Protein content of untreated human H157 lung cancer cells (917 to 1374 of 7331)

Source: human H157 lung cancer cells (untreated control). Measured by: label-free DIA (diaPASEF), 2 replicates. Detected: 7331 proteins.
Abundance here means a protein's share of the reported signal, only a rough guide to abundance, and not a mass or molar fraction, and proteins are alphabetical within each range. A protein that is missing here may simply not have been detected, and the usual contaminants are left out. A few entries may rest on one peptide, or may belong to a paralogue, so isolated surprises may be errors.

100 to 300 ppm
gene	accession	protein_name
ABCC1	P33527	Multidrug resistance-associated protein 1
ABCF2	Q9UG63	ATP-binding cassette sub-family F member 2
ACAA1	P09110	3-ketoacyl-CoA thiolase, peroxisomal
ACACA	Q13085	Acetyl-CoA carboxylase 1
ACADM	P11310	Medium-chain specific acyl-CoA dehydrogenase, mitochondrial
ACADVL	P49748	Very long-chain specific acyl-CoA dehydrogenase, mitochondrial
ACO1	P21399	Cytoplasmic aconitate hydratase
ACO2	Q99798	Aconitate hydratase, mitochondrial
ACOT1	Q86TX2	Acyl-coenzyme A thioesterase 1
ACTA2	P62736	Actin, aortic smooth muscle
ADISSP	Q9GZN8	Adipose-secreted signaling protein
AGK	Q53H12	Acylglycerol kinase, mitochondrial
AGPAT5	Q9NUQ2	1-acyl-sn-glycerol-3-phosphate acyltransferase epsilon
AIFM2	Q9BRQ8	Ferroptosis suppressor protein 1
AIMP2	Q13155	Aminoacyl tRNA synthase complex-interacting multifunctional protein 2
AIP	O00170	AH receptor-interacting protein
AK3	Q9UIJ7	GTP:AMP phosphotransferase AK3, mitochondrial
ALDH18A1	P54886	Delta-1-pyrroline-5-carboxylate synthase
ALDH1B1	P30837	Aldehyde dehydrogenase X, mitochondrial
ALDH3B1	P43353	Aldehyde dehydrogenase family 3 member B1
ALDH7A1	P49419	Alpha-aminoadipic semialdehyde dehydrogenase
ALYREF	Q86V81	THO complex subunit 4
ANXA6	P08133	Annexin A6
AP1B1	Q10567	AP-1 complex subunit beta-1
AP1G1	O43747	AP-1 complex subunit gamma-1
AP2A1	O95782	AP-2 complex subunit alpha-1
AP2M1	Q96CW1	AP-2 complex subunit mu
ARHGEF1	Q92888	Rho guanine nucleotide exchange factor 1
ARL2	P36404	ADP-ribosylation factor-like protein 2
ARPC1B	O15143	Actin-related protein 2/3 complex subunit 1B
ARPC3	O15145	Actin-related protein 2/3 complex subunit 3
ARPC5L	Q9BPX5	Actin-related protein 2/3 complex subunit 5-like protein
ARPP19	P56211	cAMP-regulated phosphoprotein 19
ASAH1	Q13510	Acid ceramidase
ATAD1	Q8NBU5	Outer mitochondrial transmembrane helix translocase
ATP2B1	P20020	Plasma membrane calcium-transporting ATPase 1
ATP5F1E	P56381	ATP synthase F(1) complex subunit epsilon, mitochondrial
ATP5ME	P56385	ATP synthase F(0) complex subunit e, mitochondrial
ATP5MK	Q96IX5	ATP synthase F(0) complex subunit k, mitochondrial
ATP6V1C1	P21283	V-type proton ATPase subunit C 1
ATXN2L	Q8WWM7	Ataxin-2-like protein
BAG2	O95816	BAG family molecular chaperone regulator 2
BASP1	P80723	Brain acid soluble protein 1
BCAT2	O15382	Branched-chain-amino-acid aminotransferase, mitochondrial
BOP1	Q14137	Ribosome biogenesis protein BOP1
BROX	Q5VW32	BRO1 domain-containing protein BROX
CAMK2D	Q13557	Calcium/calmodulin-dependent protein kinase type II subunit delta
CAPRIN1	Q14444	Caprin-1
CAVIN1	Q6NZI2	Caveolae-associated protein 1
CCAR1	Q8IX12	Cell division cycle and apoptosis regulator protein 1
CCAR2	Q8N163	Cell cycle and apoptosis regulator protein 2
CCDC43	Q96MW1	Coiled-coil domain-containing protein 43
CCDC47	Q96A33	PAT complex subunit CCDC47
CDV3	Q9UKY7	Protein CDV3 homolog
CHCHD3	Q9NX63	MICOS complex subunit MIC19
CHORDC1	Q9UHD1	Cysteine and histidine-rich domain-containing protein 1
CIAPIN1	Q6FI81	Anamorsin
CKAP5	Q14008	Cytoskeleton-associated protein 5
CKMT1A	P12532	Creatine kinase U-type, mitochondrial
CLIC4	Q9Y696	Chloride intracellular channel protein 4
CLPX	O76031	ATP-dependent clpX-like chaperone, mitochondrial
CLUH	O75153	Clustered mitochondria protein homolog
CNBP	P62633	CCHC-type zinc finger nucleic acid binding protein
CNP	P09543	2',3'-cyclic-nucleotide 3'-phosphodiesterase
COA3	Q9Y2R0	Cytochrome c oxidase assembly factor 3 homolog, mitochondrial
COA6	Q5JTJ3	Cytochrome c oxidase assembly factor 6 homolog
COLGALT1	Q8NBJ5	Procollagen galactosyltransferase 1
COPB1	P53618	Coatomer subunit beta
COPB2	P35606	Coatomer subunit beta'
COPS4	Q9BT78	COP9 signalosome complex subunit 4
COX7C	P15954	Cytochrome c oxidase subunit 7C, mitochondrial
CPD	O75976	Carboxypeptidase D
CPNE3	O75131	Copine-3
CPPED1	Q9BRF8	Serine/threonine-protein phosphatase CPPED1
CPS1	P31327	Carbamoyl-phosphate synthase [ammonia], mitochondrial
CPSF6	Q16630	Cleavage and polyadenylation specificity factor subunit 6
CPSF7	Q8N684	Cleavage and polyadenylation specificity factor subunit 7
CPT1A	P50416	Carnitine O-palmitoyltransferase 1, liver isoform
CSNK2A1	P68400	Casein kinase II subunit alpha
CSRP1	P21291	Cysteine and glycine-rich protein 1
CSTF2	P33240	Cleavage stimulation factor subunit 2
CTNNA1	P35221	Catenin alpha-1
CTPS1	P17812	CTP synthase 1
CTSB	P07858	Cathepsin B
CTSL	P07711	Procathepsin L
CYB5A	P00167	Cytochrome b5
CYP24A1	Q07973	1,25-dihydroxyvitamin D(3) 24-hydroxylase, mitochondrial
DARS2	Q6PI48	Aspartate--tRNA ligase, mitochondrial
DBN1	Q16643	Drebrin
DDB1	Q16531	DNA damage-binding protein 1
DDX18	Q9NVP1	ATP-dependent RNA helicase DDX18
DDX27	Q96GQ7	Probable ATP-dependent RNA helicase DDX27
DDX39A	O00148	ATP-dependent RNA helicase DDX39A
DDX42	Q86XP3	ATP-dependent RNA helicase DDX42
DDX46	Q7L014	Probable ATP-dependent RNA helicase DDX46
DDX47	Q9H0S4	Probable ATP-dependent RNA helicase DDX47
DDX49	Q9Y6V7	Probable ATP-dependent RNA helicase DDX49
DDX54	Q8TDD1	ATP-dependent RNA helicase DDX54
DENR	O43583	Density-regulated protein
DHCR24	Q15392	Delta(24)-sterol reductase
DHCR7	Q9UBM7	7-dehydrocholesterol reductase
DHRS7	Q9Y394	Dehydrogenase/reductase SDR family member 7
DIABLO	Q9NR28	Diablo IAP-binding mitochondrial protein
DKC1	O60832	H/ACA ribonucleoprotein complex subunit DKC1
DNAJA2	O60884	DnaJ homolog subfamily A member 2
DNAJA3	Q96EY1	DnaJ homolog subfamily A member 3, mitochondrial
DNAJB1	P25685	DnaJ homolog subfamily B member 1
DNAJB11	Q9UBS4	DnaJ homolog subfamily B member 11
DNAJC8	O75937	DnaJ homolog subfamily C member 8
DNM1L	O00429	Dynamin-1-like protein
DPM1	O60762	Dolichol-phosphate mannosyltransferase subunit 1
DPY30	Q9C005	Protein dpy-30 homolog
DRG1	Q9Y295	Developmentally-regulated GTP-binding protein 1
DTD1	Q8TEA8	D-aminoacyl-tRNA deacylase 1
DUSP3	P51452	Dual specificity protein phosphatase 3
DUT	P33316	Deoxyuridine 5'-triphosphate nucleotidohydrolase, mitochondrial
DYNC1I2	Q13409	Cytoplasmic dynein 1 intermediate chain 2
DYNC1LI1	Q9Y6G9	Cytoplasmic dynein 1 light intermediate chain 1
DYNC1LI2	O43237	Cytoplasmic dynein 1 light intermediate chain 2
EDF1	O60869	Endothelial differentiation-related factor 1
EFHD2	Q96C19	EF-hand domain-containing protein D2
EGFR	P00533	Epidermal growth factor receptor
EHD2	Q9NZN4	EH domain-containing protein 2
EIF1AX	P47813	Eukaryotic translation initiation factor 1A, X-chromosomal
EIF3L	Q9Y262	Eukaryotic translation initiation factor 3 subunit L
EIF3M	Q7L2H7	Eukaryotic translation initiation factor 3 subunit M
EIF4G1	Q04637	Eukaryotic translation initiation factor 4 gamma 1
EMC1	Q8N766	ER membrane protein complex subunit 1
EMD	P50402	Emerin
ENO2	P09104	Gamma-enolase
ENOPH1	Q9UHY7	Enolase-phosphatase E1
EPHA2	P29317	Ephrin type-A receptor 2
EPS8L2	Q9H6S3	Epidermal growth factor receptor kinase substrate 8-like protein 2
ERG28	Q9UKR5	Ergosterol biosynthetic protein 28 homolog
ERLIN1	O75477	Erlin-1
ERMP1	Q7Z2K6	Endoplasmic reticulum metallopeptidase 1
ERO1A	Q96HE7	ERO1-like protein alpha
EXOC4	Q96A65	Exocyst complex component 4
EXOSC4	Q9NPD3	Exosome complex component RRP41
FAM162A	Q96A26	Protein FAM162A
FARSA	Q9Y285	Phenylalanine--tRNA ligase alpha subunit
FH	P07954	Fumarate hydratase, mitochondrial
FKBP5	Q13451	Peptidyl-prolyl cis-trans isomerase FKBP5
FKBP9	O95302	Peptidyl-prolyl cis-trans isomerase FKBP9
FLII	Q13045	Protein flightless-1 homolog
FLOT1	O75955	Flotillin-1
FTL	P02792	Ferritin light chain
GALK1	P51570	Galactokinase
GALM	Q96C23	Galactose mutarotase
GAR1	Q9NY12	H/ACA ribonucleoprotein complex subunit 1
GBA1	P04062	Lysosomal acid glucosylceramidase
GCSH	P23434	Glycine cleavage system H protein, mitochondrial
GFM1	Q96RP9	Elongation factor G, mitochondrial
GFPT1	Q06210	Glutamine--fructose-6-phosphate aminotransferase [isomerizing] 1
GGT1	P19440	Glutathione hydrolase 1 proenzyme
GNA11	P29992	Guanine nucleotide-binding protein subunit alpha-11
GNB1	P62873	Guanine nucleotide-binding protein G(I)/G(S)/G(T) subunit beta-1
GPX8	Q8TED1	Probable glutathione peroxidase 8
GRPEL1	Q9HAV7	GrpE protein homolog 1, mitochondrial
GSPT1	P15170	Eukaryotic peptide chain release factor GTP-binding subunit ERF3A
GTPBP4	Q9BZE4	GTP-binding protein 4
GYG1	P46976	Glycogenin-1
H1-0	P07305	Histone H1.0
H1-10	Q92522	Histone H1.10
H1-2	P16403	Histone H1.2
HADH	Q16836	Hydroxyacyl-coenzyme A dehydrogenase, mitochondrial
HEATR1	Q9H583	HEAT repeat-containing protein 1
HEXB	P07686	Beta-hexosaminidase subunit beta
HMGA1	P17096	High mobility group protein HMG-I/HMG-Y
HMGB2	P26583	High mobility group protein B2
HNRNPUL1	Q9BUJ2	Heterogeneous nuclear ribonucleoprotein U-like protein 1
HNRNPUL2	Q1KMD3	Heterogeneous nuclear ribonucleoprotein U-like protein 2
HPCAL1	P37235	Hippocalcin-like protein 1
HRAS	P01112	GTPase HRas
HSD17B12	Q53GQ0	Very-long-chain 3-oxoacyl-CoA reductase
HSPA2	P54652	Heat shock-related 70 kDa protein 2
HSPBP1	Q9NZL4	Hsp70-binding protein 1
HYOU1	Q9Y4L1	Hypoxia up-regulated protein 1
IDE	P14735	Insulin-degrading enzyme
IDH3A	P50213	Isocitrate dehydrogenase [NAD] subunit alpha, mitochondrial
IDH3B	O43837	Isocitrate dehydrogenase [NAD] subunit beta, mitochondrial
IDI1	Q13907	Isopentenyl-diphosphate Delta-isomerase 1
IGF2BP3	O00425	Insulin-like growth factor 2 mRNA-binding protein 3
IGF2R	P11717	Cation-independent mannose-6-phosphate receptor
IKBIP	Q70UQ0	Inhibitor of nuclear factor kappa-B kinase-interacting protein
IMPA1	P29218	Inositol monophosphatase 1
IPO5	O00410	Importin-5
ITGA2	P17301	Integrin alpha-2
ITPA	Q9BY32	Inosine triphosphate pyrophosphatase
JAGN1	Q8N5M9	Protein jagunal homolog 1
JUP	P14923	Junction plakoglobin
KPNA2	P52292	Importin subunit alpha-1
KTN1	Q86UP2	Kinectin
LAMTOR3	Q9UHA4	Ragulator complex protein LAMTOR3
LAMTOR4	Q0VGL1	Ragulator complex protein LAMTOR4
LARP1	Q6PKG0	La-related protein 1
LBR	Q14739	Delta(14)-sterol reductase LBR
LETM1	O95202	Mitochondrial proton/calcium exchanger protein
LGALS3BP	Q08380	Galectin-3-binding protein
LMNB2	Q03252	Lamin-B2
LSM12	Q3MHD2	Protein LSM12
LSS	P48449	Lanosterol synthase
LUC7L2	Q9Y383	Putative RNA-binding protein Luc7-like 2
LZTFL1	Q9NQ48	Leucine zipper transcription factor-like protein 1
MAGT1	Q9H0U3	Dolichyl-diphosphooligosaccharide--protein glycosyltransferase subunit MAGT1
MANF	P55145	Mesencephalic astrocyte-derived neurotrophic factor
MAPK1	P28482	Mitogen-activated protein kinase 1
MAPK1IP1L	Q8NDC0	MAPK-interacting and spindle-stabilizing protein-like
MATR3	P43243	Matrin-3
MBOAT7	Q96N66	Membrane-bound acylglycerophosphatidylinositol O-acyltransferase MBOAT7
MCCC2	Q9HCC0	Methylcrotonoyl-CoA carboxylase beta chain, mitochondrial
MCM4	P33991	DNA replication licensing factor MCM4
MCM7	P33993	DNA replication licensing factor MCM7
ME2	P23368	NAD-dependent malic enzyme, mitochondrial
METAP2	P50579	Methionine aminopeptidase 2
MISP	Q8IVT2	Mitotic interactor and substrate of PLK1
MOB1B	Q7L9L4	MOB kinase activator 1B
MOGS	Q13724	Mannosyl-oligosaccharide glucosidase
MPDU1	O75352	Mannose-P-dolichol utilization defect 1 protein
MRPL38	Q96DV4	Large ribosomal subunit protein mL38
MRPL39	Q9NYK5	Large ribosomal subunit protein mL39
MRPL53	Q96EL3	Large ribosomal subunit protein mL53
MRPL58	Q14197	Large ribosomal subunit protein mL62
MRPS2	Q9Y399	Small ribosomal subunit protein uS2m
MRPS22	P82650	Small ribosomal subunit protein mS22
MRPS23	Q9Y3D9	Small ribosomal subunit protein mS23
MRPS28	Q9Y2Q9	Small ribosomal subunit protein bS1m
MRPS7	Q9Y2R9	Small ribosomal subunit protein uS7m
MTCH2	Q9Y6C9	Mitochondrial carrier homolog 2
MTDH	Q86UE4	Protein LYRIC
MTHFD1L	Q6UB35	Monofunctional C1-tetrahydrofolate synthase, mitochondrial
NAA15	Q9BXJ9	N-alpha-acetyltransferase 15, NatA auxiliary subunit
NAA50	Q9GZZ1	N-alpha-acetyltransferase 50
NAGK	Q9UJ70	N-acetyl-D-glucosamine kinase
NAP1L4	Q99733	Nucleosome assembly protein 1-like 4
NASP	P49321	Nuclear autoantigenic sperm protein
NAT10	Q9H0A0	RNA cytidine acetyltransferase
NAXE	Q8NCW5	NAD(P)H-hydrate epimerase
NCBP1	Q09161	Nuclear cap-binding protein subunit 1
NDFIP1	Q9BT67	NEDD4 family-interacting protein 1
NDRG3	Q9UGV2	Protein NDRG3
NDUFA11	Q86Y39	NADH dehydrogenase [ubiquinone] 1 alpha subcomplex subunit 11
NDUFA13	Q9P0J0	NADH dehydrogenase [ubiquinone] 1 alpha subcomplex subunit 13
NDUFA2	O43678	NADH dehydrogenase [ubiquinone] 1 alpha subcomplex subunit 2
NDUFA5	Q16718	NADH dehydrogenase [ubiquinone] 1 alpha subcomplex subunit 5
NDUFAF2	Q8N183	NADH dehydrogenase [ubiquinone] 1 alpha subcomplex assembly factor 2
NDUFB1	O75438	NADH dehydrogenase [ubiquinone] 1 beta subcomplex subunit 1
NDUFB11	Q9NX14	NADH dehydrogenase [ubiquinone] 1 beta subcomplex subunit 11, mitochondrial
NDUFB3	O43676	NADH dehydrogenase [ubiquinone] 1 beta subcomplex subunit 3
NDUFB9	Q9Y6M9	NADH dehydrogenase [ubiquinone] 1 beta subcomplex subunit 9
NDUFS1	P28331	NADH-ubiquinone oxidoreductase 75 kDa subunit, mitochondrial
NDUFS5	O43920	NADH dehydrogenase [ubiquinone] iron-sulfur protein 5
NDUFS8	O00217	NADH dehydrogenase [ubiquinone] iron-sulfur protein 8, mitochondrial
NDUFV1	P49821	NADH dehydrogenase [ubiquinone] flavoprotein 1, mitochondrial
NHERF1	O14745	Na(+)/H(+) exchange regulatory cofactor NHE-RF1
NIBAN2	Q96TA1	Protein Niban 2
NIPSNAP1	Q9BPW8	Protein NipSnap homolog 1
NIPSNAP3A	Q9UFN0	Protein NipSnap homolog 3A
NIT2	Q9NQR4	Omega-amidase NIT2
NPC1	O15118	NPC intracellular cholesterol transporter 1
NPLOC4	Q8TAT6	Nuclear protein localization protein 4 homolog
NPTN	Q9Y639	Neuroplastin
NSDHL	Q15738	Sterol-4-alpha-carboxylate 3-dehydrogenase, decarboxylating
NSF	P46459	Vesicle-fusing ATPase
NSUN2	Q08J23	RNA cytosine C(5)-methyltransferase NSUN2
NT5C2	P49902	Cytosolic purine 5'-nucleotidase
NUCB1	Q02818	Nucleobindin-1
NUDCD1	Q96RS6	NudC domain-containing protein 1
NYAP1	Q6ZVC0	Neuronal tyrosine-phosphorylated phosphoinositide-3-kinase adapter 1
OAT	P04181	Ornithine aminotransferase, mitochondrial
OCIAD1	Q9NX40	OCIA domain-containing protein 1
OCIAD2	Q56VL3	OCIA domain-containing protein 2
OGDH	Q02218	2-oxoglutarate dehydrogenase complex component E1
PACSIN2	Q9UNF0	Protein kinase C and casein kinase substrate in neurons protein 2
PAK2	Q13177	Serine/threonine-protein kinase PAK 2
PBDC1	Q9BVG4	Protein PBDC1
PCK2	Q16822	Phosphoenolpyruvate carboxykinase [GTP], mitochondrial
PCNP	Q8WW12	PEST proteolytic signal-containing nuclear protein
PDAP1	Q13442	28 kDa heat- and acid-stable phosphoprotein
PDCD6	O75340	Programmed cell death protein 6
PDHA1	P08559	Pyruvate dehydrogenase E1 component subunit alpha, somatic form, mitochondrial
PDHB	P11177	Pyruvate dehydrogenase E1 component subunit beta, mitochondrial
PDXK	O00764	Pyridoxal kinase
PES1	O00541	Pescadillo homolog
PFDN1	O60925	Prefoldin subunit 1
PFKM	P08237	ATP-dependent 6-phosphofructokinase, muscle type
PFN2	P35080	Profilin-2
PGAM5	Q96HS1	Serine/threonine-protein phosphatase PGAM5, mitochondrial
PGM1	P36871	Phosphoglucomutase-1
PIR	O00625	Pirin
PLOD2	O00469	Procollagen-lysine,2-oxoglutarate 5-dioxygenase 2
PNPT1	Q8TCS8	Polyribonucleotide nucleotidyltransferase 1, mitochondrial
PPIF	P30405	Peptidyl-prolyl cis-trans isomerase F, mitochondrial
PPP2R2A	P63151	Serine/threonine-protein phosphatase 2A 55 kDa regulatory subunit B alpha isoform
PQBP1	O60828	Polyglutamine-binding protein 1
PRAF2	O60831	PRA1 family protein 2
PROCR	Q9UNN8	Endothelial protein C receptor
PRPF6	O94906	Pre-mRNA-processing factor 6
PRPF8	Q6P2Q9	Pre-mRNA-processing-splicing factor 8
PRXL2A	Q9BRX8	Peroxiredoxin-like 2A
PSIP1	O75475	PC4 and SFRS1-interacting protein
PSMA2	P25787	Proteasome subunit alpha type-2
PSMB5	P28074	Proteasome subunit beta type-5
PSMC1	P62191	26S proteasome regulatory subunit 4
PSMC6	P62333	26S proteasome regulatory subunit 10B
PSMD4	P55036	26S proteasome non-ATPase regulatory subunit 4
PSMD5	Q16401	26S proteasome non-ATPase regulatory subunit 5
PSMD9	O00233	26S proteasome non-ATPase regulatory subunit 9
PSME2	Q9UL46	Proteasome activator complex subunit 2
PSPH	P78330	Phosphoserine phosphatase
PUF60	Q9UHX1	Poly(U)-binding-splicing factor PUF60
QARS1	P47897	Glutamine--tRNA ligase
RAB13	P51153	Ras-related protein Rab-13
RAB32	Q13637	Ras-related protein Rab-32
RAB5A	P20339	Ras-related protein Rab-5A
RAB9A	P51151	Ras-related protein Rab-9A
RALB	P11234	Ras-related protein Ral-B
RANBP2	P49792	E3 SUMO-protein ligase RanBP2
RANBP6	O60518	Ran-binding protein 6
RANGAP1	P46060	Ran GTPase-activating protein 1
RAP2C	Q9Y3L5	Ras-related protein Rap-2c
RBM25	P49756	RNA-binding protein 25
RBM39	Q14498	RNA-binding protein 39
REEP5	Q00765	Receptor expression-enhancing protein 5
REXO2	Q9Y3B8	Oligoribonuclease, mitochondrial
RHEB	Q15382	GTP-binding protein Rheb
RPA1	P27694	Replication protein A 70 kDa DNA-binding subunit
RPL28	P46779	Large ribosomal subunit protein eL28
RPS6KA3	P51812	Ribosomal protein S6 kinase alpha-3
RRBP1	Q9P2E9	Ribosome-binding protein 1
RRP12	Q5JTH9	RRP12-like protein
RTCB	Q9Y3I0	RNA-splicing ligase RtcB homolog
RTN3	O95197	Reticulon-3
RTRAF	Q9Y224	RNA transcription, translation and transport factor protein
SAFB2	Q14151	Scaffold attachment factor B2
SAMM50	Q9Y512	Sorting and assembly machinery component 50 homolog
SAR1A	Q9NR31	Small COPII coat GTPase SAR1A
SCARB2	Q14108	Lysosome membrane protein 2
SCP2	P22307	Sterol carrier protein 2
SDHA	P31040	Succinate dehydrogenase [ubiquinone] flavoprotein subunit, mitochondrial
SDHB	P21912	Succinate dehydrogenase [ubiquinone] iron-sulfur subunit, mitochondrial
SDSL	Q96GA7	Serine dehydratase-like
SEC13	P55735	Protein SEC13 homolog
SEC23A	Q15436	Protein transport protein Sec23A
SEC31A	O94979	Protein transport protein Sec31A
SEC61A1	P61619	Protein transport protein Sec61 subunit alpha isoform 1
SEC61B	P60468	Protein transport protein Sec61 subunit beta
SELENOI	Q9C0D9	Ethanolaminephosphotransferase 1
SEPTIN11	Q9NVA2	Septin-11
SEPTIN2	Q15019	Septin-2
SEPTIN7	Q16181	Septin-7
SERPINB1	P30740	Leukocyte elastase inhibitor
SERPINB9	P50453	Serpin B9
SF1	Q15637	Splicing factor 1
SF3A1	Q15459	Splicing factor 3A subunit 1
SF3B1	O75533	Splicing factor 3B subunit 1
SFXN3	Q9BWM7	Sideroflexin-3
SGPL1	O95470	Sphingosine-1-phosphate lyase 1
SH3BGRL	O75368	Adapter SH3BGRL
SH3KBP1	Q96B97	SH3 domain-containing kinase-binding protein 1
SKP1	P63208	S-phase kinase-associated protein 1
SLC25A1	P53007	Tricarboxylate transport protein, mitochondrial
SLC25A6	P12236	ADP/ATP translocase 3
SLC27A2	O14975	Long-chain fatty acid transport protein 2
SLC38A2	Q96QD8	Sodium-coupled neutral amino acid symporter 2
SLC6A6	P31641	Sodium- and chloride-dependent taurine transporter
SMAD3	P84022	Mothers against decapentaplegic homolog 3
SMARCC2	Q8TAQ2	SWI/SNF complex subunit SMARCC2
SMS	P52788	Spermine synthase
SNRNP200	O75643	U5 small nuclear ribonucleoprotein 200 kDa helicase
SNRNP40	Q96DI7	U5 small nuclear ribonucleoprotein 40 kDa protein
SNRPA	P09012	U1 small nuclear ribonucleoprotein A
SNRPE	P62304	Small nuclear ribonucleoprotein E
SNRPF	P62306	Small nuclear ribonucleoprotein F
SNRPGP15	A8MWD9	Putative small nuclear ribonucleoprotein G-like protein 15
SNX12	Q9UMY4	Sorting nexin-12
SNX27	Q96L92	Sorting nexin-27
SNX3	O60493	Sorting nexin-3
SNX5	Q9Y5X3	Sorting nexin-5
SOD2	P04179	Superoxide dismutase [Mn], mitochondrial
SPCS1	Q9Y6A9	Signal peptidase complex subunit 1
SPCS3	P61009	Signal peptidase complex subunit 3
SPNS1	Q9H2V7	Protein spinster homolog 1
SRC	P12931	Proto-oncogene tyrosine-protein kinase Src
SRP68	Q9UHB9	Signal recognition particle subunit SRP68
SRP72	O76094	Signal recognition particle subunit SRP72
SRP9	P49458	Signal recognition particle 9 kDa protein
SRPRB	Q9Y5M8	Signal recognition particle receptor subunit beta
SRRM2	Q9UQ35	Serine/arginine repetitive matrix protein 2
SRXN1	Q9BYN0	Sulfiredoxin-1
SSR3	Q9UNL2	Translocon-associated protein subunit gamma
STIM1	Q13586	Stromal interaction molecule 1
SUCLG2	Q96I99	Succinate--CoA ligase [GDP-forming] subunit beta, mitochondrial
TACO1	Q9BSH4	Translational activator of cytochrome c oxidase 1
TAX1BP1	Q86VP1	Tax1-binding protein 1
TAX1BP3	O14907	Tax1-binding protein 3
TBL3	Q12788	Transducin beta-like protein 3
TCOF1	Q13428	Treacle protein
THRAP3	Q9Y2W1	Thyroid hormone receptor-associated protein 3
TIAL1	Q01085	Nucleolysin TIAR
TIMM10	P62072	Mitochondrial import inner membrane translocase subunit Tim10
TIMM13	Q9Y5L4	Mitochondrial import inner membrane translocase subunit Tim13
TIMM23	O14925	Mitochondrial import inner membrane translocase subunit Tim23
TIMM44	O43615	Mitochondrial import inner membrane translocase subunit TIM44
TIMM9	Q9Y5J7	Mitochondrial import inner membrane translocase subunit Tim9
TM9SF2	Q99805	Transmembrane 9 superfamily member 2
TM9SF3	Q9HD45	Transmembrane 9 superfamily member 3
TM9SF4	Q92544	Transmembrane 9 superfamily member 4
TMCO1	Q9UM00	Calcium load-activated calcium channel
TMED5	Q9Y3A6	Transmembrane emp24 domain-containing protein 5
TMED7	Q9Y3B3	Transmembrane emp24 domain-containing protein 7
TMEM205	Q6UW68	Transmembrane protein 205
TMEM33	P57088	Transmembrane protein 33
TMOD3	Q9NYL9	Tropomodulin-3
TNFRSF10B	O14763	Tumor necrosis factor receptor superfamily member 10B
TNS3	Q68CZ2	Tensin-3
TOMM20	Q15388	Mitochondrial import receptor subunit TOM20 homolog
TOMM70	O94826	Mitochondrial import receptor subunit TOM70
TPT1	P13693	Translationally-controlled tumor protein
TRA2B	P62995	Transformer-2 protein homolog beta
TRADD	Q15628	Tumor necrosis factor receptor type 1-associated DEATH domain protein
TRIM16	O95361	Tripartite motif-containing protein 16
TRIM25	Q14258	E3 ubiquitin/ISG15 ligase TRIM25
TRMT10C	Q7L0Y3	tRNA methyltransferase 10 homolog C
TRMT112	Q9UI30	Multifunctional methyltransferase subunit TRM112-like protein
TSFM	P43897	Elongation factor Ts, mitochondrial
TSN	Q15631	Translin
TST	Q16762	Thiosulfate sulfurtransferase
TTC1	Q99614	Tetratricopeptide repeat protein 1
TUT4	Q5TAX3	Terminal uridylyltransferase 4
UBE2E1	P51965	Ubiquitin-conjugating enzyme E2 E1
UBE2K	P61086	Ubiquitin-conjugating enzyme E2 K
UBE2L3	P68036	Ubiquitin-conjugating enzyme E2 L3
UBLCP1	Q8WVY7	Ubiquitin-like domain-containing CTD phosphatase 1
UBXN1	Q04323	UBX domain-containing protein 1
UFD1	Q92890	Ubiquitin recognition factor in ER-associated degradation protein 1
UFM1	P61960	Ubiquitin-fold modifier 1
UGGT1	Q9NYU2	UDP-glucose:glycoprotein glucosyltransferase 1
UMPS	P11172	Uridine 5'-monophosphate synthase
UNC45A	Q9H3U1	Protein unc-45 homolog A
UQCR10	Q9UDW1	Cytochrome b-c1 complex subunit 9
UQCRQ	O14949	Cytochrome b-c1 complex subunit 8
USO1	O60763	General vesicular transport factor p115
USP14	P54578	Ubiquitin carboxyl-terminal hydrolase 14
VAMP3	Q15836	Vesicle-associated membrane protein 3
VAPB	O95292	Vesicle-associated membrane protein-associated protein B/C
VARS1	P26640	Valine--tRNA ligase
VKORC1L1	Q8N0U8	Vitamin K epoxide reductase complex subunit 1-like protein 1
VMA21	Q3ZAQ7	Vacuolar ATPase assembly integral membrane protein VMA21
VPS29	Q9UBQ0	Vacuolar protein sorting-associated protein 29
VTA1	Q9NP79	Vacuolar protein sorting-associated protein VTA1 homolog
WBP2	Q969T9	WW domain-binding protein 2
WDR12	Q9GZL7	Ribosome biogenesis protein WDR12
WDR18	Q9BV38	WD repeat-containing protein 18
XRN2	Q9H0D6	5'-3' exoribonuclease 2
ZMPSTE24	O75844	CAAX prenyl protease 1 homolog
ZNF207	O43670	BUB3-interacting and GLEBS motif-containing protein ZNF207
ZYX	Q15942	Zyxin